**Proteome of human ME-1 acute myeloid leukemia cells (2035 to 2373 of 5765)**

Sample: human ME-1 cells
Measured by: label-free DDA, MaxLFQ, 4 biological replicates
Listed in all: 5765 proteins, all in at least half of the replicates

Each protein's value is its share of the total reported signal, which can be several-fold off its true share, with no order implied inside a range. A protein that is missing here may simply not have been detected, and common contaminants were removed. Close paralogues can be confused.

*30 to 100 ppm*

| gene | accession | protein |
| --- | --- | --- |
| AAAS | Q9NRG9 | Aladin |
| ABCB10 | Q9NRK6 | ATP-binding cassette sub-family B member 10, mitochondrial |
| ABCB7 | O75027 | Iron-sulfur clusters transporter ABCB7, mitochondrial |
| ABCC4 | O15439 | ATP-binding cassette sub-family C member 4 |
| ABCF3 | Q9NUQ8 | ATP-binding cassette sub-family F member 3 |
| ACADSB | P45954 | Short/branched chain specific acyl-CoA dehydrogenase, mitochondrial |
| ACBD3 | Q9H3P7 | Golgi resident protein GCP60 |
| ACE | P12821 | Angiotensin-converting enzyme |
| ACOX1 | Q15067 | Peroxisomal acyl-coenzyme A oxidase 1 |
| ADD1 | P35611 | Alpha-adducin |
| AKAP8 | O43823 | A-kinase anchor protein 8 |
| AMPD3 | Q01432 | AMP deaminase 3 |
| ANKHD1 | Q8IWZ3 | Ankyrin repeat and KH domain-containing protein 1 |
| AP1M1 | Q9BXS5 | AP-1 complex subunit mu-1 |
| ARAP1 | Q96P48 | Arf-GAP with Rho-GAP domain, ANK repeat and PH domain-containing protein 1 |
| ARFGAP1 | Q8N6T3 | ADP-ribosylation factor GTPase-activating protein 1 |
| ARHGEF18 | Q6ZSZ5 | Rho guanine nucleotide exchange factor 18 |
| ARPP19 | P56211 | cAMP-regulated phosphoprotein 19 |
| ASPH | Q12797 | Aspartyl/asparaginyl beta-hydroxylase |
| ATG3 | Q9NT62 | Ubiquitin-like-conjugating enzyme ATG3 |
| ATL2 | Q8NHH9 | Atlastin-2 |
| ATM | Q13315 | Serine-protein kinase ATM |
| BAX | Q07812 | Apoptosis regulator BAX |
| BAZ1A | Q9NRL2 | Bromodomain adjacent to zinc finger domain protein 1A |
| BCAS2 | O75934 | Pre-mRNA-splicing factor SPF27 |
| BCKDHA | P12694 | 2-oxoisovalerate dehydrogenase subunit alpha, mitochondrial |
| BCL2 | P10415 | Apoptosis regulator Bcl-2 |
| BCR | P11274 | Breakpoint cluster region protein |
| BRCC3 | P46736 | Lys-63-specific deubiquitinase BRCC36 |
| BROX | Q5VW32 | BRO1 domain-containing protein BROX |
| CARM1 | Q86X55 | Histone-arginine methyltransferase CARM1 |
| CASP4 | P49662 | Caspase-4 |
| CBR1 | P16152 | Carbonyl reductase [NADPH] 1 |
| CCDC22 | O60826 | Coiled-coil domain-containing protein 22 |
| CCDC88A | Q3V6T2 | Girdin |
| CD47 | Q08722 | Leukocyte surface antigen CD47 |
| CDK5 | Q00535 | Cyclin-dependent kinase 5 |
| CDS2 | O95674 | Phosphatidate cytidylyltransferase 2 |
| CERT1 | Q9Y5P4 | Ceramide transfer protein |
| CGREF1 | Q99674 | Cell growth regulator with EF hand domain protein 1 |
| CHCHD4 | Q8N4Q1 | Mitochondrial intermembrane space import and assembly protein 40 |
| CHD1 | O14646 | Chromodomain-helicase-DNA-binding protein 1 |
| CHD2 | O14647 | Chromodomain-helicase-DNA-binding protein 2 |
| CLTB | P09497 | Clathrin light chain B |
| CNOT9 | Q92600 | CCR4-NOT transcription complex subunit 9 |
| COA4 | Q9NYJ1 | Cytochrome c oxidase assembly factor 4 homolog, mitochondrial |
| COASY | Q13057 | Bifunctional coenzyme A synthase |
| COPS5 | Q92905 | COP9 signalosome complex subunit 5 |
| COQ9 | O75208 | Ubiquinone biosynthesis protein COQ9, mitochondrial |
| CPPED1 | Q9BRF8 | Serine/threonine-protein phosphatase CPPED1 |
| CREG1 | O75629 | Protein CREG1 |
| CTCF | P49711 | Transcriptional repressor CTCF |
| CTR9 | Q6PD62 | RNA polymerase-associated protein CTR9 homolog |
| CUTA | O60888 | Protein CutA |
| CUX1 | P39880 | Homeobox protein cut-like 1 |
| CWF19L1 | Q69YN2 | CWF19-like protein 1 |
| CYCS | P99999 | Cytochrome c |
| DAGLB | Q8NCG7 | Diacylglycerol lipase-beta |
| DBT | P11182 | Lipoamide acyltransferase component of branched-chain alpha-keto acid dehydrogenase complex, mitochondrial |
| DCAF13 | Q9NV06 | DDB1- and CUL4-associated factor 13 |
| DCAF7 | P61962 | DDB1- and CUL4-associated factor 7 |
| DCUN1D1 | Q96GG9 | DCN1-like protein 1 |
| DDI2 | Q5TDH0 | Protein DDI1 homolog 2 |
| DDX20 | Q9UHI6 | Probable ATP-dependent RNA helicase DDX20 |
| DDX52 | Q9Y2R4 | Probable ATP-dependent RNA helicase DDX52 |
| DENND3 | A2RUS2 | DENN domain-containing protein 3 |
| DEPTOR | Q8TB45 | DEP domain-containing mTOR-interacting protein |
| DERA | Q9Y315 | Deoxyribose-phosphate aldolase |
| DIABLO | Q9NR28 | Diablo IAP-binding mitochondrial protein |
| DICER1 | Q9UPY3 | Endoribonuclease Dicer |
| DIMT1 | Q9UNQ2 | Dimethyladenosine transferase |
| DNAJB6 | O75190 | DnaJ homolog subfamily B member 6 |
| DNAJC3 | Q13217 | DnaJ homolog subfamily C member 3 |
| DYNLL1 | P63167 | Dynein light chain 1, cytoplasmic |
| DYNLRB1 | Q9NP97 | Dynein light chain roadblock-type 1 |
| ECI2 | O75521 | Enoyl-CoA delta isomerase 2 |
| EDC3 | Q96F86 | Enhancer of mRNA-decapping protein 3 |
| EHD4 | Q9H223 | EH domain-containing protein 4 |
| EIF2B4 | Q9UI10 | Translation initiation factor eIF2B subunit delta |
| ELF1 | P32519 | ETS-related transcription factor Elf-1 |
| EXOC3 | O60645 | Exocyst complex component 3 |
| EXOC7 | Q9UPT5 | Exocyst complex component 7 |
| FAM114A2 | Q9NRY5 | Protein FAM114A2 |
| FANCI | Q9NVI1 | Fanconi anemia group I protein |
| FHL1 | Q13642 | Four and a half LIM domains protein 1 |
| FKBP8 | Q14318 | Peptidyl-prolyl cis-trans isomerase FKBP8 |
| FNBP1 | Q96RU3 | Formin-binding protein 1 |
| FOCAD | Q5VW36 | Focadhesin |
| FOXK1 | P85037 | Forkhead box protein K1 |
| FRYL | O94915 | Protein furry homolog-like |
| GABPA | Q06546 | GA-binding protein alpha chain |
| GAPVD1 | Q14C86 | GTPase-activating protein and VPS9 domain-containing protein 1 |
| GBA1 | P04062 | Lysosomal acid glucosylceramidase |
| GCLC | P48506 | Glutamate--cysteine ligase catalytic subunit |
| GFUS | Q13630 | GDP-L-fucose synthase |
| GIGYF2 | Q6Y7W6 | GRB10-interacting GYF protein 2 |
| GLYR1 | Q49A26 | Cytokine-like nuclear factor N-PAC |
| GNL3L | Q9NVN8 | Guanine nucleotide-binding protein-like 3-like protein |
| GNS | P15586 | N-acetylglucosamine-6-sulfatase |
| GPHN | Q9NQX3 | Gephyrin |
| GPS1 | Q13098 | COP9 signalosome complex subunit 1 |
| GRIPAP1 | Q4V328 | GRIP1-associated protein 1 |
| GSTM2 | P28161 | Glutathione S-transferase Mu 2 |
| GTF3C1 | Q12789 | General transcription factor 3C polypeptide 1 |
| GTPBP1 | O00178 | GTP-binding protein 1 |
| GYG1 | P46976 | Glycogenin-1 |
| H0YIV9 | H0YIV9 | Glutamyl-tRNA(Gln) amidotransferase subunit C, mitochondrial |
| H1-10 | Q92522 | Histone H1.10 |
| HACD3 | Q9P035 | Very-long-chain (3R)-3-hydroxyacyl-CoA dehydratase 3 |
| HEXB | P07686 | Beta-hexosaminidase subunit beta |
| HIBADH | P31937 | 3-hydroxyisobutyrate dehydrogenase, mitochondrial |
| HIBCH | Q6NVY1 | 3-hydroxyisobutyryl-CoA hydrolase, mitochondrial |
| HIKESHI | Q53FT3 | Protein Hikeshi |
| HMBS | P08397 | Porphobilinogen deaminase |
| HNRNPLL | Q8WVV9 | Heterogeneous nuclear ribonucleoprotein L-like |
| HOOK3 | Q86VS8 | Protein Hook homolog 3 |
| HTT | P42858 | Huntingtin |
| IDH3G | P51553 | Isocitrate dehydrogenase [NAD] subunit gamma, mitochondrial |
| IKBKB | O14920 | Inhibitor of nuclear factor kappa-B kinase subunit beta |
| INTS1 | Q8N201 | Integrator complex subunit 1 |
| IPO11 | Q9UI26 | Importin-11 |
| IRAG2 | Q12912 | Inositol 1,4,5-triphosphate receptor associated 2 |
| ISYNA1 | Q9NPH2 | Inositol-3-phosphate synthase 1 |
| KEAP1 | Q14145 | Kelch-like ECH-associated protein 1 |
| KLHL6 | Q8WZ60 | Kelch-like protein 6 |
| KMT2A | Q03164 | Histone-lysine N-methyltransferase 2A |
| KRI1 | Q8N9T8 | Protein KRI1 homolog |
| KRR1 | Q13601 | KRR1 small subunit processome component homolog |
| LAMTOR1 | Q6IAA8 | Ragulator complex protein LAMTOR1 |
| LAMTOR5 | O43504 | Ragulator complex protein LAMTOR5 |
| LAS1L | Q9Y4W2 | Ribosomal biogenesis protein LAS1L |
| LCLAT1 | Q6UWP7 | Lysocardiolipin acyltransferase 1 |
| LEMD2 | Q8NC56 | LEM domain-containing protein 2 |
| LPCAT3 | Q6P1A2 | Lysophospholipid acyltransferase 5 |
| LRCH4 | O75427 | Leucine-rich repeat and calponin homology domain-containing protein 4 |
| LRRFIP2 | Q9Y608 | Leucine-rich repeat flightless-interacting protein 2 |
| LSM12 | Q3MHD2 | Protein LSM12 |
| LSM14B | Q9BX40 | Protein LSM14 homolog B |
| LSM3 | P62310 | U6 snRNA-associated Sm-like protein LSm3 |
| LSM7 | Q9UK45 | U6 snRNA-associated Sm-like protein LSm7 |
| LUZP1 | Q86V48 | Leucine zipper protein 1 |
| MAP2K1 | Q02750 | Dual specificity mitogen-activated protein kinase kinase 1 |
| MAP7 | Q14244 | Ensconsin |
| MAP7D1 | Q3KQU3 | MAP7 domain-containing protein 1 |
| MEPCE | Q7L2J0 | 7SK snRNA methylphosphate capping enzyme |
| METTL3 | Q86U44 | N(6)-adenosine-methyltransferase catalytic subunit METTL3 |
| MFAP1 | P55081 | Microfibrillar-associated protein 1 |
| MGST3 | O14880 | Glutathione S-transferase 3, mitochondrial |
| MIDEAS | Q6PJG2 | Mitotic deacetylase-associated SANT domain protein |
| MIX23 | Q4VC31 | Protein MIX23 |
| MORC3 | Q14149 | MORC family CW-type zinc finger protein 3 |
| MORF4L1 | Q9UBU8 | Mortality factor 4-like protein 1 |
| MRPL1 | Q9BYD6 | Large ribosomal subunit protein uL1m |
| MRPL13 | Q9BYD1 | Large ribosomal subunit protein uL13m |
| MRPL14 | Q6P1L8 | Large ribosomal subunit protein uL14m |
| MRPL17 | Q9NRX2 | Large ribosomal subunit protein bL17m |
| MRPL19 | P49406 | Large ribosomal subunit protein bL19m |
| MRPL45 | Q9BRJ2 | Large ribosomal subunit protein mL45 |
| MRPL47 | Q9HD33 | Large ribosomal subunit protein uL29m |
| MRPL49 | Q13405 | Large ribosomal subunit protein mL49 |
| MRPL50 | Q8N5N7 | Large ribosomal subunit protein mL50 |
| MRPL57 | Q9BQC6 | Large ribosomal subunit protein mL63 |
| MRPS18A | Q9NVS2 | Large ribosomal subunit protein mL66 |
| MRPS35 | P82673 | Small ribosomal subunit protein mS35 |
| MRPS7 | Q9Y2R9 | Small ribosomal subunit protein uS7m |
| MTOR | P42345 | Serine/threonine-protein kinase mTOR |
| MYO9B | Q13459 | Unconventional myosin-IXb |
| NAA25 | Q14CX7 | N-alpha-acetyltransferase 25, NatB auxiliary subunit |
| NADK2 | Q4G0N4 | NAD kinase 2, mitochondrial |
| NCAPG | Q9BPX3 | Condensin complex subunit 3 |
| NCAPH | Q15003 | Condensin complex subunit 2 |
| NCOR1 | O75376 | Nuclear receptor corepressor 1 |
| NDUFA13 | Q9P0J0 | NADH dehydrogenase [ubiquinone] 1 alpha subcomplex subunit 13 |
| NDUFAF4 | Q9P032 | NADH dehydrogenase [ubiquinone] 1 alpha subcomplex assembly factor 4 |
| NDUFC2/NDUFC2-KCTD14 | O95298 | NADH dehydrogenase [ubiquinone] 1 subunit C2 |
| NEDD8 | F8VSA6 | NEDD8 ubiquitin like modifier |
| NELFA | Q9H3P2 | Negative elongation factor A |
| NFS1 | Q9Y697 | Cysteine desulfurase |
| NGDN | Q8NEJ9 | Neuroguidin |
| NHLRC2 | Q8NBF2 | NHL repeat-containing protein 2 |
| NIP7 | Q9Y221 | 60S ribosome subunit biogenesis protein NIP7 homolog |
| NIPSNAP1 | Q9BPW8 | Protein NipSnap homolog 1 |
| NLRC3 | Q7RTR2 | NLR family CARD domain-containing protein 3 |
| NOL11 | Q9H8H0 | Nucleolar protein 11 |
| NOP16 | Q9Y3C1 | Nucleolar protein 16 |
| NOP9 | Q86U38 | Nucleolar protein 9 |
| NOSIP | Q9Y314 | Nitric oxide synthase-interacting protein |
| NPC2 | P61916 | NPC intracellular cholesterol transporter 2 |
| NRBP1 | Q9UHY1 | Nuclear receptor-binding protein |
| NUBP2 | Q9Y5Y2 | Cytosolic Fe-S cluster assembly factor NUBP2 |
| NUFIP2 | Q7Z417 | FMR1-interacting protein NUFIP2 |
| NUP188 | Q5SRE5 | Nucleoporin NUP188 |
| NUP43 | Q8NFH3 | Nucleoporin Nup43 |
| OGFOD1 | Q8N543 | Prolyl 3-hydroxylase OGFOD1 |
| OSGEP | Q9NPF4 | tRNA N6-adenosine threonylcarbamoyltransferase |
| OSTF1 | Q92882 | Osteoclast-stimulating factor 1 |
| PAK1IP1 | Q9NWT1 | p21-activated protein kinase-interacting protein 1 |
| PALS2 | Q9NZW5 | Protein PALS2 |
| PARN | O95453 | Poly(A)-specific ribonuclease PARN |
| PBDC1 | Q9BVG4 | Protein PBDC1 |
| PCID2 | Q5JVF3 | PCI domain-containing protein 2 |
| PDCL3 | Q9H2J4 | Phosducin-like protein 3 |
| PDP1 | Q9P0J1 | [Pyruvate dehydrogenase [acetyl-transferring]]-phosphatase 1, mitochondrial |
| PECAM1 | P16284 | Platelet endothelial cell adhesion molecule |
| PEX11B | O96011 | Peroxisomal membrane protein 11B |
| PEX14 | O75381 | Peroxisomal membrane protein PEX14 |
| PGP | A6NDG6 | Glycerol-3-phosphate phosphatase |
| PGRMC1 | O00264 | Membrane-associated progesterone receptor component 1 |
| PHF3 | Q92576 | PHD finger protein 3 |
| PHF6 | Q8IWS0 | PHD finger protein 6 |
| PHRF1 | Q9P1Y6 | PHD and RING finger domain-containing protein 1 |
| PI4KA | P42356 | Phosphatidylinositol 4-kinase alpha |
| PIN1 | Q13526 | Peptidyl-prolyl cis-trans isomerase NIMA-interacting 1 |
| PIP4K2A | P48426 | Phosphatidylinositol 5-phosphate 4-kinase type-2 alpha |
| PMM2 | O15305 | Phosphomannomutase 2 |
| PMVK | Q15126 | Phosphomevalonate kinase |
| POLD2 | P49005 | DNA polymerase delta subunit 2 |
| POLR2C | P19387 | DNA-directed RNA polymerase II subunit RPB3 |
| PPAN | Q9NQ55 | Suppressor of SWI4 1 homolog |
| PPIE | Q9UNP9 | Peptidyl-prolyl cis-trans isomerase E |
| PPIL1 | Q9Y3C6 | Peptidyl-prolyl cis-trans isomerase-like 1 |
| PPIL4 | Q8WUA2 | Peptidyl-prolyl cis-trans isomerase-like 4 |
| PPP1R10 | Q96QC0 | Serine/threonine-protein phosphatase 1 regulatory subunit 10 |
| PPP1R14B | Q96C90 | Protein phosphatase 1 regulatory subunit 14B |
| PPP1R7 | Q15435 | Protein phosphatase 1 regulatory subunit 7 |
| PPP2R1B | P30154 | Serine/threonine-protein phosphatase 2A 65 kDa regulatory subunit A beta isoform |
| PPP4R2 | Q9NY27 | Serine/threonine-protein phosphatase 4 regulatory subunit 2 |
| PREB | Q9HCU5 | Guanine nucleotide-exchange factor SEC12 |
| PRP4K | Q13523 | Serine/threonine-protein kinase PRP4 homolog |
| PRPF38B | Q5VTL8 | Pre-mRNA-splicing factor 38B |
| PSAT1 | Q9Y617 | Phosphoserine aminotransferase |
| PSME4 | Q14997 | Proteasome activator complex subunit 4 |
| PSMF1 | Q92530 | Proteasome inhibitor PI31 subunit |
| PSMG1 | O95456 | Proteasome assembly chaperone 1 |
| PSPH | P78330 | Phosphoserine phosphatase |
| PTPA | Q15257 | Serine/threonine-protein phosphatase 2A activator |
| PTPN23 | Q9H3S7 | Tyrosine-protein phosphatase non-receptor type 23 |
| PTPN7 | P35236 | Tyrosine-protein phosphatase non-receptor type 7 |
| PUM1 | Q14671 | Pumilio homolog 1 |
| PWP1 | Q13610 | Periodic tryptophan protein 1 homolog |
| QKI | Q96PU8 | KH domain-containing RNA-binding protein QKI |
| QPRT | Q15274 | Nicotinate-nucleotide pyrophosphorylase [carboxylating] |
| RABGGTA | Q92696 | Geranylgeranyl transferase type-2 subunit alpha |
| RANBP3 | Q9H6Z4 | Ran-binding protein 3 |
| RAP2B | P61225 | Ras-related protein Rap-2b |
| RBM12B | Q8IXT5 | RNA-binding protein 12B |
| RBM22 | Q9NW64 | Pre-mRNA-splicing factor RBM22 |
| RBM34 | P42696 | RNA-binding protein 34 |
| RBM6 | P78332 | RNA-binding protein 6 |
| RCN2 | Q14257 | Reticulocalbin-2 |
| RDH11 | Q8TC12 | Retinol dehydrogenase 11 |
| RDH13 | Q8NBN7 | Retinol dehydrogenase 13 |
| RNMT | O43148 | mRNA cap guanine-N(7) methyltransferase |
| RPRD2 | Q5VT52 | Regulation of nuclear pre-mRNA domain-containing protein 2 |
| RPS6KA4 | O75676 | Ribosomal protein S6 kinase alpha-4 |
| RTN1 | Q16799 | Reticulon-1 |
| SBNO1 | A3KN83 | Protein strawberry notch homolog 1 |
| SCAF11 | Q99590 | Protein SCAF11 |
| SCAF4 | O95104 | SR-related and CTD-associated factor 4 |
| SEC16A | O15027 | Protein transport protein Sec16A |
| SEC23A | Q15436 | Protein transport protein Sec23A |
| SEPHS1 | P49903 | Selenide, water dikinase 1 |
| SF3B4 | Q15427 | Splicing factor 3B subunit 4 |
| SMAP | O00193 | Small acidic protein |
| SMARCB1 | Q12824 | SWI/SNF-related matrix-associated actin-dependent regulator of chromatin subfamily B member 1 |
| SMIM24 | O75264 | Small integral membrane protein 24 |
| SMNDC1 | O75940 | Survival of motor neuron-related-splicing factor 30 |
| SMPD4 | Q9NXE4 | Sphingomyelin phosphodiesterase 4 |
| SNX12 | Q9UMY4 | Sorting nexin-12 |
| SQSTM1 | Q13501 | Sequestosome-1 |
| SSR3 | Q9UNL2 | Translocon-associated protein subunit gamma |
| STAU2 | Q9NUL3 | Double-stranded RNA-binding protein Staufen homolog 2 |
| STING1 | Q86WV6 | Stimulator of interferon genes protein |
| STRBP | Q96SI9 | Spermatid perinuclear RNA-binding protein |
| STUB1 | Q9UNE7 | E3 ubiquitin-protein ligase CHIP |
| SYNGR1 | O43759 | Synaptogyrin-1 |
| TAP1 | Q03518 | Antigen peptide transporter 1 |
| TARS2 | Q9BW92 | Threonine--tRNA ligase, mitochondrial |
| TBC1D15 | Q8TC07 | TBC1 domain family member 15 |
| TELO2 | Q9Y4R8 | Telomere length regulation protein TEL2 homolog |
| TEX10 | Q9NXF1 | Testis-expressed protein 10 |
| TFG | Q92734 | Protein TFG |
| TFIP11 | Q9UBB9 | Tuftelin-interacting protein 11 |
| THOC6 | Q86W42 | THO complex subunit 6 |
| TIMM8B | Q9Y5J9 | Mitochondrial import inner membrane translocase subunit Tim8 B |
| TM9SF2 | Q99805 | Transmembrane 9 superfamily member 2 |
| TMA7 | Q9Y2S6 | Translation machinery-associated protein 7 |
| TMCO1 | Q9UM00 | Calcium load-activated calcium channel |
| TMED3 | Q9Y3Q3 | Transmembrane emp24 domain-containing protein 3 |
| TMEM214 | Q6NUQ4 | Transmembrane protein 214 |
| TMX2 | Q9Y320 | Thioredoxin-related transmembrane protein 2 |
| TNPO2 | O14787 | Transportin-2 |
| TOMM22 | Q9NS69 | Mitochondrial import receptor subunit TOM22 homolog |
| TRAPPC8 | Q9Y2L5 | Trafficking protein particle complex subunit 8 |
| TRIM65 | Q6PJ69 | E3 ubiquitin-protein ligase TRIM65 |
| TRMT112 | Q9UI30 | Multifunctional methyltransferase subunit TRM112-like protein |
| TSFM | P43897 | Elongation factor Ts, mitochondrial |
| TSR1 | Q2NL82 | Pre-rRNA-processing protein TSR1 homolog |
| TTF2 | Q9UNY4 | Transcription termination factor 2 |
| TUBA1A | Q71U36 | Tubulin alpha-1A chain |
| TUBGCP2 | Q9BSJ2 | Gamma-tubulin complex component 2 |
| TXLNA | P40222 | Alpha-taxilin |
| TXNRD2 | Q9NNW7 | Thioredoxin reductase 2, mitochondrial |
| UBE3A | Q05086 | Ubiquitin-protein ligase E3A |
| UBL5 | Q9BZL1 | Ubiquitin-like protein 5 |
| UBQLN1 | Q9UMX0 | Ubiquilin-1 |
| UBQLN4 | Q9NRR5 | Ubiquilin-4 |
| UBXN4 | Q92575 | UBX domain-containing protein 4 |
| UCK2 | Q9BZX2 | Uridine-cytidine kinase 2 |
| UFM1 | P61960 | Ubiquitin-fold modifier 1 |
| UQCR10 | Q9UDW1 | Cytochrome b-c1 complex subunit 9 |
| URB1 | O60287 | Nucleolar pre-ribosomal-associated protein 1 |
| USP10 | Q14694 | Ubiquitin carboxyl-terminal hydrolase 10 |
| USP4 | Q13107 | Ubiquitin carboxyl-terminal hydrolase 4 |
| UTP18 | Q9Y5J1 | U3 small nucleolar RNA-associated protein 18 homolog |
| UTP6 | Q9NYH9 | U3 small nucleolar RNA-associated protein 6 homolog |
| UTRN | P46939 | Utrophin |
| VIPAS39 | Q9H9C1 | Spermatogenesis-defective protein 39 homolog |
| VIRMA | Q69YN4 | Protein virilizer homolog |
| VPS16 | Q9H269 | Vacuolar protein sorting-associated protein 16 homolog |
| VTA1 | Q9NP79 | Vacuolar protein sorting-associated protein VTA1 homolog |
| WAS | P42768 | Actin nucleation-promoting factor WAS |
| WASF2 | Q9Y6W5 | Actin-binding protein WASF2 |
| WASHC4 | Q2M389 | WASH complex subunit 4 |
| WDHD1 | O75717 | WD repeat and HMG-box DNA-binding protein 1 |
| WDR5 | P61964 | WD repeat-containing protein 5 |
| WDR74 | Q6RFH5 | WD repeat-containing protein 74 |
| WDR75 | Q8IWA0 | WD repeat-containing protein 75 |
| WDR82 | Q6UXN9 | WD repeat-containing protein 82 |
| WNK1 | Q9H4A3 | Serine/threonine-protein kinase WNK1 |
| WRN | Q14191 | Bifunctional 3'-5' exonuclease/ATP-dependent helicase WRN |
| XPO4 | Q9C0E2 | Exportin-4 |
| XRCC1 | P18887 | DNA repair protein XRCC1 |
| YARS2 | Q9Y2Z4 | Tyrosine--tRNA ligase, mitochondrial |
| ZC3H11A | O75152 | Zinc finger CCCH domain-containing protein 11A |
| ZC3H14 | Q6PJT7 | Zinc finger CCCH domain-containing protein 14 |
| ZC3H4 | Q9UPT8 | Zinc finger CCCH domain-containing protein 4 |
| ZMYND8 | Q9ULU4 | MYND-type zinc finger-containing chromatin reader ZMYND8 |
| ZNF512 | Q96ME7 | Zinc finger protein 512 |